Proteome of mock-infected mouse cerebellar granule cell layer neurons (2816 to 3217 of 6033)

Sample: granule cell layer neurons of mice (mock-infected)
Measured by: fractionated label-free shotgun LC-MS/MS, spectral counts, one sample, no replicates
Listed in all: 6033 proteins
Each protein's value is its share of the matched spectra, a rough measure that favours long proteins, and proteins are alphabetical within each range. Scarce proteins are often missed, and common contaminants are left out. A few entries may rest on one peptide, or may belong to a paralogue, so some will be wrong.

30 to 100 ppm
Abca1 (Phospholipid-transporting ATPase ABCA1); Abca3 (Phospholipid-transporting ATPase ABCA3); Abhd6 (Monoacylglycerol lipase ABHD6); Acod1 (Cis-aconitate decarboxylase); Acox3 (Peroxisomal acyl-coenzyme A oxidase 3); Ada (Adenosine deaminase); Adpgk (ADP-dependent glucokinase); Afg3l1 (Mitochondrial inner membrane m-AAA protease component AFG3L1); Agap2 (Arf-GAP with GTPase, ANK repeat and PH domain-containing protein 2); Agfg1 (Arf-GAP domain and FG repeat-containing protein 1); Agrn (Agrin); Ahsa2 (Activator of 90 kDa heat shock protein ATPase homolog 2); Aida (Axin interactor, dorsalization-associated protein); Akap1 (A-kinase anchor protein 1, mitochondrial); Akap5 (A-kinase anchor protein 5); Akt3 (RAC-gamma serine/threonine-protein kinase); Aldh1a2 (Retinal dehydrogenase 2); Alg5 (Dolichyl-phosphate beta-glucosyltransferase); Alkbh5 (RNA demethylase ALKBH5); Amacr (Alpha-methylacyl-CoA racemase); Amfr (E3 ubiquitin-protein ligase AMFR); Ampd2 (AMP deaminase 2); Ampd3 (AMP deaminase 3); Anapc2 (Anaphase-promoting complex subunit 2); Anapc5 (Anaphase-promoting complex subunit 5); Ankle2 (Ankyrin repeat and LEM domain-containing protein 2); Anks1a (Ankyrin repeat and SAM domain-containing protein 1A); Anpep (Aminopeptidase N); Apc2 (Adenomatous polyposis coli protein 2).
Aplp2 (Amyloid beta precursor like protein 2); Arhgap12 (Rho GTPase-activating protein 12); Arhgef12 (Rho guanine nucleotide exchange factor 12); Arid4b (AT-rich interactive domain-containing protein 4B); Arl2 (ADP-ribosylation factor-like protein 2); Arl8b (ADP-ribosylation factor-like protein 8B); Arpc1b (Actin-related protein 2/3 complex subunit 1B); Arrb2 (Beta-arrestin-2); Asf1a (Histone chaperone ASF1A); Atox1 (Copper transport protein ATOX1); Bcas1 (Breast carcinoma-amplified sequence 1 homolog); Bcas3 (BCAS3 microtubule associated cell migration factor); Bicd1/Bicd2 (Protein bicaudal D homolog 1); Brat1 (Integrator complex assembly factor BRAT1); Brcc3 (Lys-63-specific deubiquitinase BRCC36); Brd8 (Bromodomain-containing protein 8); Brwd1 (Bromodomain and WD repeat-containing protein 1); Camlg (Guided entry of tail-anchored proteins factor CAMLG); Cast (Calpastatin); Cbx8 (Chromobox protein homolog 8); Ccdc124 (Coiled-coil domain-containing protein 124); Cd2bp2 (CD2 antigen cytoplasmic tail-binding protein 2); Cdk12 (Cyclin-dependent kinase 12); Cds2 (Phosphatidate cytidylyltransferase 2); Cfap36 (Cilia- and flagella-associated protein 36); Chd1 (Chromodomain-helicase-DNA-binding protein 1); Ciao1 (Probable cytosolic iron-sulfur protein assembly protein CIAO1); Clcn4 (H(+)/Cl(-) exchange transporter 4); Coasy (Bifunctional coenzyme A synthase).
Cog5 (Conserved oligomeric Golgi complex subunit 5); Comt (Catechol O-methyltransferase); Comtd1 (Catechol O-methyltransferase domain-containing protein 1); Cox7a2 (Cytochrome c oxidase subunit 7A2, mitochondrial); Cpne3 (Copine-3); Cpox (Oxygen-dependent coproporphyrinogen-III oxidase, mitochondrial); Cpt1a (Carnitine O-palmitoyltransferase 1, liver isoform); Crat (Carnitine O-acetyltransferase); Crbn (Protein cereblon); Creb1 (Cyclic AMP-responsive element-binding protein 1); Crip2 (Cysteine-rich protein 2); Crocc (Rootletin); Crym (Ketimine reductase mu-crystallin); Csnk1a1 (Casein kinase I isoform alpha); Csnk1d/Csnk1e (Casein kinase I isoform delta); Ctdspl2 (CTD small phosphatase-like protein 2); Cwc22 (Pre-mRNA-splicing factor CWC22 homolog); Cygb (Cytoglobin); Czib (CXXC motif containing zinc binding protein); Daam1 (Disheveled-associated activator of morphogenesis 1); Dab2ip (Disabled homolog 2-interacting protein); Ddrgk1 (DDRGK domain-containing protein 1); Ddx3y (ATP-dependent RNA helicase DDX3Y); Ddx41 (Probable ATP-dependent RNA helicase DDX41); Dicer1 (Endoribonuclease Dicer); Dip2a (Disco-interacting protein 2 homolog A); Dlgap1 (Disks large-associated protein 1); Dmwd (Dystrophia myotonica WD repeat-containing protein); Dmxl1 (DmX-like protein 1).
Dnajb6 (DnaJ homolog subfamily B member 6); Dnttip2 (Deoxynucleotidyltransferase terminal-interacting protein 2); Dock1/Dock5 (Dedicator of cytokinesis protein 1); Dop1a (Protein DOP1A); Dync2h1 (Cytoplasmic dynein 2 heavy chain 1); Dynlt1 (Dynein light chain Tctex-type 1); Echdc1 (Ethylmalonyl-CoA decarboxylase); Eif2ak2 (Interferon-induced, double-stranded RNA-activated protein kinase); Eif4enif1 (Eukaryotic translation initiation factor 4E transporter); Elmo1/Elmo2 (Engulfment and cell motility protein 1); Elp4 (Elongator complex protein 4); Emc10 (ER membrane protein complex subunit 10); Emc7 (Endoplasmic reticulum membrane protein complex subunit 7); Eml1 (Echinoderm microtubule-associated protein-like 1); Entpd5 (Ectonucleoside triphosphate diphosphohydrolase 5); Ephx1 (Epoxide hydrolase 1); Epn1 (Epsin-1); Ergic3 (Endoplasmic reticulum-Golgi intermediate compartment protein 3); Fahd1 (Oxaloacetate tautomerase FAHD1, mitochondrial); Fam3c (Protein FAM3C); Fbxo22 (F-box only protein 22); Fbxo3 (F-box only protein 3); Fbxo41 (F-box only protein 41); Fdxr (NADPH:adrenodoxin oxidoreductase, mitochondrial); Fez1 (Fasciculation and elongation protein zeta-1); Fhip2a (FHF complex subunit HOOK interacting protein 2A); Fn3krp (Ketosamine-3-kinase); Fnbp1 (Formin-binding protein 1); Fnbp4 (Formin-binding protein 4).
Fth1 (Ferritin heavy chain); Ftsj3 (pre-rRNA 2'-O-ribose RNA methyltransferase FTSJ3); Gabpa (GA-binding protein alpha chain); Gad1 (Glutamate decarboxylase 1); Gfm2 (Ribosome-releasing factor 2, mitochondrial); Gga3 (ADP-ribosylation factor-binding protein GGA3); Gipc1 (PDZ domain-containing protein GIPC1); Gmeb1 (Glucocorticoid modulatory element-binding protein 1); Gmpr2 (GMP reductase 2); Gne (Bifunctional UDP-N-acetylglucosamine 2-epimerase/N-acetylmannosamine kinase); Gosr2 (Golgi SNAP receptor complex member 2); Gpkow (G-patch domain and KOW motifs-containing protein); Grcc10 (Protein C10); Gria3 (Glutamate receptor 3); Gria4 (Glutamate receptor 4); Gsta4 (Glutathione S-transferase A4); Gtdc1 (tRNA-queuosine alpha-mannosyltransferase); Gtf2f1 (General transcription factor IIF subunit 1); Gtf3c2 (General transcription factor 3C polypeptide 2); H2-D1 (H-2 class I histocompatibility antigen, D-D alpha chain); Hap1 (Huntingtin-associated protein 1); Hdac4 (Histone deacetylase 4); Hddc2 (5'-deoxynucleotidase HDDC2); Hexb (Beta-hexosaminidase subunit beta); Hira (Protein HIRA); Hmbs (Porphobilinogen deaminase); Hmga1 (High mobility group protein HMG-I/HMG-Y); Hmgn5 (High mobility group nucleosome-binding domain-containing protein 5); Hmox1 (Heme oxygenase 1).
Homer3 (Homer protein homolog 3); Hook1 (Protein Hook homolog 1); Hs2st1 (Heparan sulfate 2-O-sulfotransferase 1); Hsd17b8 ((3R)-3-hydroxyacyl-CoA dehydrogenase); Htra2 (Serine protease HTRA2, mitochondrial); Igbp1 (Immunoglobulin-binding protein 1); Igf2bp3 (Insulin-like growth factor 2 mRNA-binding protein 3); Ints6 (Integrator complex subunit 6); Ints7 (Integrator complex subunit 7); Irgm1 (Immunity-related GTPase family M protein 1); Itfg1 (T-cell immunomodulatory protein); Jak1 (Tyrosine-protein kinase JAK1); Kat7 (Histone acetyltransferase KAT7); Kcmf1 (E3 ubiquitin-protein ligase KCMF1); Kcnd2 (A-type voltage-gated potassium channel KCND2); Kdm2a (Lysine-specific demethylase 2A); Kras/Nras (GTPase KRas); Lamp2 (Lysosome-associated membrane glycoprotein 2); Las1l (Ribosomal biogenesis protein LAS1L); Leo1 (RNA polymerase-associated protein LEO1); Lin7a (Protein lin-7 homolog A); Lipe (Hormone-sensitive lipase); Lnpep (Leucyl-cystinyl aminopeptidase); Lrrn1 (Leucine-rich repeat neuronal protein 1); Lsm14a (Protein LSM14 homolog A); M6pr (Cation-dependent mannose-6-phosphate receptor); Maea (E3 ubiquitin-protein transferase MAEA); Mapk7 (Mitogen-activated protein kinase 7); Mars2 (Methionine--tRNA ligase, mitochondrial).
Mcat (Malonyl-CoA-acyl carrier protein transacylase, mitochondrial); Med12 (Mediator of RNA polymerase II transcription subunit 12); Med13 (Mediator of RNA polymerase II transcription subunit 13); Med22 (Mediator of RNA polymerase II transcription subunit 22); Med24 (Mediator of RNA polymerase II transcription subunit 24); Med4 (Mediator of RNA polymerase II transcription subunit 4); Mettl13 (eEF1A lysine and N-terminal methyltransferase); Mfn1 (Mitofusin-1); Mgst1 (Microsomal glutathione S-transferase 1); Mllt11 (Protein AF1q); Mocs3 (Adenylyltransferase and sulfurtransferase MOCS3); Mrpl19 (Large ribosomal subunit protein bL19m); Mrpl37 (Large ribosomal subunit protein mL37); Mrpl44 (Large ribosomal subunit protein mL44); Mrpl46 (Large ribosomal subunit protein mL46); Mrpl53 (Large ribosomal subunit protein mL53); Mrps15 (Small ribosomal subunit protein uS15m); Mrps2 (Small ribosomal subunit protein uS2m); Mrps5 (Small ribosomal subunit protein uS5m); Mrps9 (Small ribosomal subunit protein uS9m); Msi2 (RNA-binding protein Musashi homolog 2); Msl1 (Male-specific lethal 1 homolog); Msra (Mitochondrial peptide methionine sulfoxide reductase); Msto1 (Protein misato homolog 1); Myh3 (Myosin-3); Myo16 (Unconventional myosin-XVI); Myo9a (Unconventional myosin-IXa); Myof (Myoferlin); Naa30 (N-alpha-acetyltransferase 30).
Naga (Alpha-N-acetylgalactosaminidase); Nagk (N-acetyl-D-glucosamine kinase); Ncbp2 (Nuclear cap-binding protein subunit 2); Nck1 (SH2/SH3 adapter protein Nck1); Ncoa1 (Nuclear receptor coactivator 1); Ncstn (Nicastrin); Ndufb6 (NADH dehydrogenase [ubiquinone] 1 beta subcomplex subunit 6); Necap1 (Adaptin ear-binding coat-associated protein 1); Nenf (Neudesin); Nfu1 (NFU1 iron-sulfur cluster scaffold homolog, mitochondrial); Ngly1 (Peptide-N(4)-(N-acetyl-beta-glucosaminyl)asparagine amidase); Nol8 (Nucleolar protein 8); Nop9 (Nucleolar protein 9); Nr3c1 (Glucocorticoid receptor); Nt5c3a (Cytosolic 5'-nucleotidase 3A); Ntrk3 (NT-3 growth factor receptor); Nudt2 (Bis(5'-nucleosyl)-tetraphosphatase [asymmetrical]); Nudt5 (ADP-sugar pyrophosphatase); Nudt9 (ADP-ribose pyrophosphatase, mitochondrial); Nup62 (Nuclear pore glycoprotein p62); Nup88 (Nuclear pore complex protein Nup88); Olfm1 (Noelin); Osbpl1a (Oxysterol-binding protein-related protein 1); Osbpl2 (Oxysterol-binding protein-related protein 2); Pacsin2 (Protein kinase C and casein kinase substrate in neurons protein 2); Papola (Poly(A) polymerase alpha); Pbdc1 (Protein PBDC1); Pcnt (Pericentrin); Pcyox1l (Prenylcysteine oxidase 1-like).
Pdcd10 (Programmed cell death protein 10); Pdcd6 (Programmed cell death protein 6); Pde4d (3',5'-cyclic-AMP phosphodiesterase 4D); Pdlim4 (PDZ and LIM domain protein 4); Pdp1 ([Pyruvate dehydrogenase [acetyl-transferring]]-phosphatase 1, mitochondrial); Pex1 (Peroxisomal ATPase PEX1); Pex6 (Peroxisomal ATPase PEX6); Pgm5 (Phosphoglucomutase-like protein 5); Pgpep1 (Pyroglutamyl-peptidase 1); Pik3ca (Phosphatidylinositol 4,5-bisphosphate 3-kinase catalytic subunit alpha isoform); Pik3r1 (Phosphatidylinositol 3-kinase regulatory subunit alpha); Pikfyve (1-phosphatidylinositol 3-phosphate 5-kinase); Pitpnb (Phosphatidylinositol transfer protein beta isoform); Pja1 (E3 ubiquitin-protein ligase Praja-1); Plxnb1 (Plexin-B1); Pmm1 (Phosphomannomutase 1); Pnisr (Arginine/serine-rich protein PNISR); Pnpla8 (Calcium-independent phospholipase A2-gamma); Polr2c (DNA-directed RNA polymerase II subunit RPB3); Ppie (Peptidyl-prolyl cis-trans isomerase E); Ppih (Peptidyl-prolyl cis-trans isomerase H); Ppp1r12b (Protein phosphatase 1 regulatory subunit 12B); Ppp3r1 (Calcineurin subunit B type 1); Praf2 (PRA1 family protein 2); Prpf38b (Pre-mRNA-splicing factor 38B); Prpf39 (Pre-mRNA-processing factor 39); Prps2 (Ribose-phosphate pyrophosphokinase 2); Prxl2b (Prostamide/prostaglandin F synthase); Psph (Phosphoserine phosphatase).
Ptpn12 (Tyrosine-protein phosphatase non-receptor type 12); Ptprj (Receptor-type tyrosine-protein phosphatase eta); Ptrh2 (Peptidyl-tRNA hydrolase 2, mitochondrial); Pycr1 (Pyrroline-5-carboxylate reductase 1, mitochondrial); Rab11fip5 (Rab11 family-interacting protein 5); Rab30 (Ras-related protein Rab-30); Rab31 (Ras-related protein Rab-31); Rab39b (Ras-related protein Rab-39B); Rab3b (Ras-related protein Rab-3B); Rab3d (Ras-related protein Rab-3D); Rab3ip (Rab-3A-interacting protein); Rabgef1 (Rab5 GDP/GTP exchange factor); Ralbp1 (RalA-binding protein 1); Ralgapa1/Ralgapa2 (Ral GTPase-activating protein subunit alpha-1); Ralgapb (Ral GTPase-activating protein subunit beta); Rapgef4 (Rap guanine nucleotide exchange factor 4); Rars2 (Probable arginine--tRNA ligase, mitochondrial); Rbfox3 (RNA binding protein fox-1 homolog 3); Rbm42 (RNA-binding protein 42); Rfc2 (Replication factor C subunit 2); Rfc3 (Replication factor C subunit 3); Rfx3 (Transcription factor RFX3); Rhoc (Rho-related GTP-binding protein RhoC); Rmdn3 (Regulator of microtubule dynamics protein 3); Rngtt (mRNA-capping enzyme); Rps27 (Small ribosomal subunit protein eS27); Rras2 (Ras-related protein R-Ras2); Rrp1 (Ribosomal RNA processing protein 1 homolog A); Rrp9 (U3 small nucleolar RNA-interacting protein 2).
Rsrc2 (Arginine/serine-rich coiled-coil protein 2); Rtf2 (Replication termination factor 2); Rundc3b (RUN domain-containing protein 3B); Rwdd1 (RWD domain-containing protein 1); Scaf8 (SR-related and CTD-associated factor 8); Scyl2 (SCY1-like protein 2); Sec11a (Signal peptidase complex catalytic subunit SEC11A); Sec24a (Protein transport protein Sec24A); Sec61a1/Sec61a2 (Protein transport protein Sec61 subunit alpha isoform 1); Sec62 (Translocation protein SEC62); Selenoo (Protein adenylyltransferase SelO, mitochondrial); Sema7a (Semaphorin-7A); Septin8 (Septin-8); Setd1b (Histone-lysine N-methyltransferase SETD1B); Setd7 (Histone-lysine N-methyltransferase SETD7); Setdb1 (Histone-lysine N-methyltransferase SETDB1); Sez6l (Seizure 6-like protein); Sfxn5 (Sideroflexin-5); Sgtb (Small glutamine-rich tetratricopeptide repeat-containing protein beta); Sik3 (Serine/threonine-protein kinase SIK3); Sirt1 (NAD-dependent protein deacetylase sirtuin-1); Slc12a9 (Solute carrier family 12 member 9); Slc16a1 (Monocarboxylate transporter 1); Slc25a25 (Mitochondrial adenyl nucleotide antiporter SLC25A25); Slc30a9 (Proton-coupled zinc antiporter SLC30A9, mitochondrial); Slc8a1 (Sodium/calcium exchanger 1); Smarcad1 (SWI/SNF-related matrix-associated actin-dependent regulator of chromatin subfamily A containing DEAD/H box 1); Smarcd3 (SWI/SNF-related matrix-associated actin-dependent regulator of chromatin subfamily D member 3); Smcr8 (Guanine nucleotide exchange protein SMCR8).
Smpd4 (Sphingomyelin phosphodiesterase 4); Snap29 (Synaptosomal-associated protein 29); Snrpc (U1 small nuclear ribonucleoprotein C); Snrpg (Small nuclear ribonucleoprotein G); Sparcl1 (SPARC-like protein 1); Spg7 (Mitochondrial inner membrane m-AAA protease component paraplegin); Spock2 (Testican-2); Ssr1 (Translocon-associated protein subunit alpha); Stau2 (Double-stranded RNA-binding protein Staufen homolog 2); Stmn3 (Stathmin-3); Stx5 (Syntaxin-5); Stx6 (Syntaxin-6); Sugp1 (SURP and G-patch domain-containing protein 1); Supv3l1 (ATP-dependent RNA helicase SUPV3L1, mitochondrial); Surf6 (Surfeit locus protein 6); Synpr (Synaptoporin); Syt2 (Synaptotagmin-2); Tacc1 (Transforming acidic coiled-coil-containing protein 1); Taco1 (Translational activator of cytochrome c oxidase 1); Taf1 (Transcription initiation factor TFIID subunit 1); Tapbp (Tapasin); Tars3 (Threonine--tRNA ligase 2, cytoplasmic); Tbc1d13 (TBC1 domain family member 13); Tbc1d17 (TBC1 domain family member 17); Tbc1d9b (TBC1 domain family member 9B); Tbcc (Tubulin-specific chaperone C); Tbce (Tubulin-specific chaperone E); Tbck (TBC domain-containing protein kinase-like protein); Tbk1 (Serine/threonine-protein kinase TBK1).
Tecr (Very-long-chain enoyl-CoA reductase); Thnsl1 (Threonine synthase-like 1); Thoc7 (THO complex subunit 7 homolog); Thy1 (Thy-1 membrane glycoprotein); Tial1 (Nucleolysin TIAR); Timm10 (Mitochondrial import inner membrane translocase subunit Tim10); Timm13 (Mitochondrial import inner membrane translocase subunit Tim13); Tle1/Tle4 (Transducin-like enhancer protein 1); Tlk2 (Serine/threonine-protein kinase tousled-like 2); Tmcc1 (Transmembrane and coiled-coil domains protein 1); Tmcc2 (Transmembrane and coiled-coil domains protein 2); Tmed2 (Transmembrane emp24 domain-containing protein 2); Tmem30a (Cell cycle control protein 50A); Trappc10 (Trafficking protein particle complex subunit 10); Trim32 (E3 ubiquitin-protein ligase TRIM32); Trim9 (E3 ubiquitin-protein ligase TRIM9); Trir (Telomerase RNA component interacting RNase); Trmt112 (Multifunctional methyltransferase subunit TRM112-like protein); Trmt1l (tRNA (guanine(27)-N(2))-dimethyltransferase); Trmt2a (tRNA (uracil-5-)-methyltransferase homolog A); Tsc22d1 (TSC22 domain family protein 1); Ttc39c (Tetratricopeptide repeat protein 39C); Ttc5 (Tetratricopeptide repeat protein 5); Tut4 (Terminal uridylyltransferase 4); Txnrd2 (Thioredoxin reductase 2, mitochondrial); Ube2z (Ubiquitin-conjugating enzyme E2 Z); Ubqln4 (Ubiquilin-4); Ugt1a1/Ugt1a2/Ugt1a6/… (UDP-glucuronosyltransferase 1A1); Unc45a (Protein unc-45 homolog A).
Unc5b (Netrin receptor UNC5B); Uqcrq (Cytochrome b-c1 complex subunit 8); Usp11 (Ubiquitin carboxyl-terminal hydrolase 11); Vps37b (Vacuolar protein sorting-associated protein 37B); Vps39 (Vam6/Vps39-like protein); Vps4b (Vacuolar protein sorting-associated protein 4B); Vti1b (Vesicle transport through interaction with t-SNAREs homolog 1B); Wbp2 (WW domain-binding protein 2); Wdr18 (WD repeat-containing protein 18); Wdr3 (WD repeat-containing protein 3); Wdr70 (WD repeat-containing protein 70); Wdr91 (WD repeat-containing protein 91); Xpot (Exportin-T); Yeats4 (YEATS domain-containing protein 4); Zfpl1 (Zinc finger protein-like 1); Zhx2 (Zinc fingers and homeoboxes protein 2); Zmiz1 (Zinc finger MIZ domain-containing protein 1); Zmynd11 (Zinc finger MYND domain-containing protein 11); Znf281 (Zinc finger protein 281); Znf318 (Zinc finger protein 318); Znf532 (Zinc finger protein 532); Znf598 (E3 ubiquitin-protein ligase ZNF598); Znf608 (Zinc finger protein 608); Znf629 (Zinc finger protein 629); Zswim8 (Zinc finger SWIM domain-containing protein 8).